Title: Cer 20:0;O3/26:0;O

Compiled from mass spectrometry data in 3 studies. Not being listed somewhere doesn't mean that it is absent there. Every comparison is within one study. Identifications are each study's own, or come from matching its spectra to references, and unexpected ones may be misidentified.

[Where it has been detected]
subcutaneous adipose tissue (Homo sapiens): 1 study
visceral adipose tissue (Homo sapiens): 1 study
bone (Homo sapiens): 1 study
MIA PaCa-2 cells (Homo sapiens): 1 study